## Xylonolactone

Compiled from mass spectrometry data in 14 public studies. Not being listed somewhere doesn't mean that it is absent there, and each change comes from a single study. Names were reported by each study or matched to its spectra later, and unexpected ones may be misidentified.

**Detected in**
liver (Mus musculus) — 5 studies
heart (Mus musculus) — 3 studies
blood serum (Mus musculus) — 2 studies
cultured cells (Acinetobacter johnsonii) — 1 study
cultured cells (Acinetobacter radioresistens) — 1 study
inflorescence (Arabidopsis thaliana) — 1 study
leaf (Arabidopsis thaliana) — 1 study
root (Arabidopsis thaliana) — 1 study
duodenum (Canis lupus familiaris) — 1 study
ileum (Canis lupus familiaris) — 1 study
colon (Canis lupus familiaris) — 1 study
rectum (Canis lupus familiaris) — 1 study
breast milk (Homo sapiens) — 1 study
blood plasma (Homo sapiens) — 1 study
liver (Homo sapiens) — 1 study
kidney (Mus musculus) — 1 study
lung (Mus musculus) — 1 study
urine (Rattus norvegicus) — 1 study
cultured cells (Trypanosoma brucei brucei) — 1 study

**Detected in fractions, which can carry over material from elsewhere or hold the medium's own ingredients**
cultured cells, culture medium (Acinetobacter johnsonii) — 1 study
cultured cells, culture medium (Acinetobacter radioresistens) — 1 study

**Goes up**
MIPS15 (1 µM, 5 h) vs DMSO — cultured bloodstream-form Trypanosoma brucei brucei strain 427 cells — 1.6-fold (n=4)

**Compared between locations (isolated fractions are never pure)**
cerebellum vs cerebral cortex, both 16 weeks old — Mus musculus — 1.6-fold lower (n=16)